Homo sapiens TMEM164, Transmembrane protein 164 [Q5U3C3]

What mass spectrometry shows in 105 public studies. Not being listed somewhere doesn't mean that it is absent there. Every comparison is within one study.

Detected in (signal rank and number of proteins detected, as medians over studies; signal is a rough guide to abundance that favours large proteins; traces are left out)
AsPC-1 cells	rank 1900 of 6700 (1 study)
iPSC-derived retinal pigment epithelium	rank 2100 of 7600 (1 study)
MNT-1 cells	rank 1900 of 5800 (2 studies, 1000 to 2900)
neutrophils	rank 2400 of 5000 (1 study)
skin	rank 2000 of 2900 (1 study)
telencephalic organoids	rank 2900 of 5900 (1 study)
SK-BR-3 cells	rank 2800 of 5600 (1 study)
hepatic progenitor cells	rank 2300 of 3400 (1 study)
microglia	rank 3400 of 7200 (1 study)
jejunal enterocytes	rank 3200 of 6200 (1 study)
A549 cells	rank 3800 of 8100 (5 studies, 2700 to 5300)
SK-MEL-2 cells	rank 3800 of 8000 (1 study)
A549-ACE2 cells (Homo sapiens with Severe acute respiratory syndrome-related coronavirus)	rank 3200 of 5700 (1 study)
A549-ACE2 cells (Homo sapiens with Severe acute respiratory syndrome coronavirus 2)	rank 3300 of 5700 (1 study)
retinal pigment epithelium	rank 3700 of 7100 (1 study)
Caco-2 cells	rank 3200 of 5200 (1 study)
peripheral blood mononuclear cells	rank 3600 of 6600 (1 study)
A549-ACE2 cells	rank 3400 of 5700 (1 study)
MCF7 cells	rank 3900 of 7600 (5 studies, 3100 to 4800)
K562 cells	rank 3900 of 7300 (7 studies, 1900 to 5700)
HAP1 cells	rank 3900 of 7100 (1 study)
EA.hy926 cells	rank 4100 of 7900 (2 studies, 3600 to 4600)
PANC-1 cells	rank 4100 of 7600 (2 studies, 3800 to 4400)
leukemic stem/progenitor cells	rank 4200 of 7800 (1 study)
N/TERT-1 keratinocytes	rank 4000 of 6900 (1 study)
intestinal organoid monolayers (Homo sapiens with microbial community)	rank 3800 of 6300 (1 study)
BT-474 cells	rank 3600 of 5600 (1 study)
HEK293T cells	rank 4400 of 8200 (2 studies, 2900 to 5800)
SH-SY5Y cells	rank 4500 of 8400 (2 studies, 4100 to 4900)
glioma stem cells	rank 4500 of 8500 (2 studies)
T47D cells	rank 3700 of 5600 (1 study)
A549 cells (Homo sapiens with Simian adenovirus Y25 with Severe acute respiratory syndrome coronavirus 2)	rank 4000 of 6400 (1 study)
Huh7 cells	rank 4700 of 8500 (2 studies, 3200 to 6200)
jejunal mucosa	rank 4100 of 6400 (1 study)
induced pluripotent stem cells	rank 4700 of 7500 (2 studies, 4000 to 5300)
MDA-MB-231 cells	rank 5300 of 9300 (3 studies, 3800 to 5400)
iPSC-derived neurons	rank 4900 of 7600 (2 studies, 4800 to 5000)
PSN1 cells	rank 5400 of 8900 (1 study)
HT-1080 cells	rank 5200 of 8200 (1 study)
MIA PaCa-2 cells	rank 5400 of 8600 (1 study)
mobilized peripheral blood CD34+ cells	rank 5400 of 8300 (1 study)
iPSC-derived cardiomyocytes	rank 6200 of 11000 (1 study)
GAMG cells	rank 5100 of 7400 (1 study)
HEK293 cells	rank 5600 of 8700 (5 studies, 5200 to 5900)
NCI-H1975 cells	rank 5300 of 7900 (1 study)
HT-29 cells	rank 5900 of 9400 (2 studies, 5500 to 6400)
ovarian tumor	rank 5900 of 8900 (1 study)
A549 cells (Homo sapiens with Influenza A virus)	rank 5800 of 8600 (1 study)
lymphoma cell lines	rank 6100 of 9100 (1 study)

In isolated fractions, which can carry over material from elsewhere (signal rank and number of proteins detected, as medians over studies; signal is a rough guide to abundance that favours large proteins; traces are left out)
ARPE-19 cells, late endosomes	rank 530 of 2400 (1 study)

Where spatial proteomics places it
endoplasmic reticulum	HEK293 cells, A549 cells
endoplasmic reticulum, including peroxisome	NCI-H322 cells

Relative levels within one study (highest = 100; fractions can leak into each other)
liver cancer cell lines 100, thyroid cancer cells 92, pleura cancer cell lines 92, skin cancer cell lines 80, down to haematopoietic and lymphoid cancer cell lines 31
MCF7 cells 100, HCC70 cells 62, HCC1187 cells 59, LCC2 cells 56, down to HCC1954 cells 25
MCF7 cells 100, CAL-51 cells 21, HCC1419 cells 20, BT-20 cells 17, down to T47D cells 10
SH-4 cells 100, SK-MEL-3 cells 54, G-361 cells 46, SK-MEL-1 cells 40, down to A375 cells 12
CCRF-CEM cells 100, SEM cells 71, P12-ICHIKAWA cells 66, CCRF-HSB-2 cells 64, down to KOPN-8 cells 13
SK-MEL-2 cells 100, MCF7 cells 63, NCI-H1975 cells 42, NCI-H2030 cells 22, down to Jurkat cells 7
AsPC-1 cells 100, SW1990 cells 4, HPAC cells 3, Panc 10.05 cells 1, down to PANC-1 cells 1
fractions of neural stem cells: whole 100, nucleus 78, cytosol 50
fractions of HEK293T cells: SEC61b-positive ER membrane vesicles 100, microsomes 7, whole 2
fractions of MDA-MB-231 cells: motile vesicles 100, large extracellular vesicles 51, blebbisomes 28

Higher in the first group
dexamethasone (1 µM, 48 h) vs untreated [human A549 lung adenocarcinoma cells]: 2.2× (n=4)
doxycycline-induced EWSR1-ERG knockdown vs untreated [human CHLA-25 Ewing sarcoma cells with doxycycline-inducible EWSR1-ERG shRNA]: 1.5× (n=3)
embryoid body differentiation vs undifferentiated stem cells [embryoid bodies differentiated from human HS980 embryonic stem cells vs human HS980 embryonic stem cells]: 1.4× (n=3)
doxycycline-induced SPG7 E409Q vs uninduced (DMSO) [human HEK cells with inducible His-tagged SPG7]: 1.8× (n=5)
ATPAF1, ATPAF2 and FMC1 triple knockout vs wild type [mitoplasts from human HEK293 cells]: 2.1× (n=2)
chronic heat stress 39 °C for 1 day vs 37 °C, wild type [human HEK293T cells]: 1.5× (n=3)
chronic heat stress 39 °C for 4 days vs 37 °C, wild type [human HEK293T cells]: 1.9× (n=3)
14 days on 2D polystyrene vs day 0 [CD34-positive hematopoietic stem cells from mobilized peripheral blood of healthy donors, expanded in vitro]: 2.9× (n=4)
14 days on 3D PDMS scaffolds vs day 0 [CD34-positive hematopoietic stem cells from mobilized peripheral blood of healthy donors, expanded in vitro]: 2.9× (n=4)
RSL3 vs vehicle (DMSO) [human HT-1080 fibrosarcoma cells]: 1.4× (n=3)
ATG12 knockout vs wild type [day-12 induced neurons derived from human H9 embryonic stem cells]: 1.4× (n=3)
Torin vs untreated, in quintuple ER-phagy receptor knockout [day-12 induced neurons derived from human H9 embryonic stem cells]: 1.5× (n=3)
basal-out suspension culture vs Matrigel culture, both in differentiation medium for 6 days [human jejunal enteroids derived from adult stem cells]: 3.7× (n=4)
apical-out suspension culture vs Matrigel culture, both in differentiation medium for 6 days [human jejunal enteroids derived from adult stem cells]: 2.3× (n=4)
PMA vs untreated, in SNORD91A-inactivated cells [human K562 cells with SNORD91A gene inactivated]: 1.7× (n=4)
CDS2 knockout vs control sgRNA [human K562 leukemia cells]: 1.8× (n=4)
10 nM R1881 vs ethanol vehicle [human LNCaP cells grown in charcoal-stripped serum medium]: 2.9× (n=3)
cisplatin-resistant vs cisplatin-sensitive [human MDA-MB-231 triple-negative breast cancer cells]: 4.3× (n=3)
10 µM TCBPS vs DMSO (8 days) [in vitro differentiated human SGBS adipocytes]: 1.5× (n=4)
CDS2 knockout vs control sgRNA [human SK-MEL-2 melanoma cells]: 2.6× (n=4)
hypoxia vs normoxia, both at pH 6.4 [human SW1222 colorectal cancer cells]: 2.4× (n=3)
PMA-differentiated M0 macrophages vs undifferentiated THP-1 monocytes [PMA-differentiated human THP-1 macrophages vs human THP-1 cells]: 2.6× (n=3)
2% DMSO vs N2B27 medium without DMSO [human naive pluripotent stem cells differentiated in 2D culture toward trophectoderm]: 1.5×

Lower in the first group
SARS-CoV-2 infection (24 h) vs mock [human Calu-3 cells]: 1.4× (n=3)
YRDC knockdown vs control knockdown, both in high threonine medium [human GSC456 glioblastoma stem cells]: 2× (n=4)
COX6B1 knockout vs wild type [human HEK293 cells]: 1.5× (n=3)
NDUFS2 knockout vs wild type [human HEK293T cells]: 2× (n=3)
miR-34a vs negative control siRNA [human HEK293T cells]: 1.5× (n=5)
abasic-modified miR-34a vs negative control siRNA [human HEK293T cells]: 1.5× (n=5)
serum starvation (0.01% FBS, 1 day) vs complete medium [proliferative early-passage human IMR90 lung fibroblasts]: 2.7× (n=3)
replicative senescence vs proliferative cells [human IMR90 lung fibroblasts]: 1.5× (n=4)
replicative senescence vs proliferative, both treated with 8 uM Bortezomib for 4 h [human IMR90 lung fibroblasts]: 1.8× (n=4)
iPSC-derived endothelial cells (day 21) vs undifferentiated iPSCs [human iPSC-derived endothelial cells vs human induced pluripotent stem cells]: 4.1× (n=3)
pitavastatin (24 h) vs DMSO, in BRAF-inhibitor resistant cells [human K029A melanoma cells]: 1.5× (n=3)
chronic BRAF-inhibitor resistant vs parental, both DMSO-treated [human K029A melanoma cells]: 6.9× (n=3)
MYLIP knockdown vs non-targeting control [lysosomes isolated by Lyso-IP from human K562 CRISPRi cells (total lysosomal extract)]: 1.3× (n=3)
long-term estrogen deprivation vs parental regular medium [human MCF7 breast cancer cells]: 6.6× (n=3)
radioresistant vs parental (radiosensitive) [human MDA-MB-231 triple-negative breast cancer cells]: 6.1× (n=3)
IFN-γ (48 h) vs no IFN-γ, both with PTP4A1 siRNA [human NCI-H1944 lung adenocarcinoma cells]: 1.9× (n=3)
β-boswellic acid (50 µM, 48 h) vs untreated [human PC-3 prostate cancer cells]: 1.7× (n=3)
10 µM TBBPA vs DMSO (8 days) [in vitro differentiated human SGBS adipocytes]: 22× (n=4)
10 µM TCBPA vs DMSO (8 days) [in vitro differentiated human SGBS adipocytes]: 16× (n=4)
doxycycline-induced EWSR1-FLI1 knockdown vs untreated [human TC-32 Ewing sarcoma cells with doxycycline-inducible EWSR1-FLI1 shRNA]: 1.9× (n=3)
day 60 vs day 40 [intact dorsal forebrain-enriched telencephalic organoids grown from human H9 embryonic stem cells]: 2.4× (n=3)

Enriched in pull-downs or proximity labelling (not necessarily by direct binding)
calnexin-HA pull-down vs untagged-cell pull-down, mock-infected [anti-HA pull-downs of ER-enriched post-mitochondrial fractions from human A549 cells]: quantified only in CNX-HA mock (n=6)
FLAG-USP19 pull-down vs FLAG-MXRA8 pull-down [anti-FLAG pull-downs from human HEK293T cells]: 2.8× (n=4)
673A-MA probe pull-down vs DMSO no-probe control [streptavidin pull-downs from human cells with doxycycline-induced NRAS Q61R expression after 14 days of senescence induction]: quantified only in 673A-MA probe (n=4)

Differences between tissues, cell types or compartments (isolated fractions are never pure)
primary adipocytes vs stromal vascular fraction [Homo sapiens]: 3.7× higher (n=7)
MoVes vs small EVs [extracellular vesicles from human MDA-MB-231 breast cancer cells]: quantified only in MoVes (n=3)

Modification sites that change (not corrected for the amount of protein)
S71 phosphorylation (Q5U3C3): CT45 siRNA vs control siRNA, carboplatin [human 59M ovarian cancer cells]: 2.4× higher (n=4)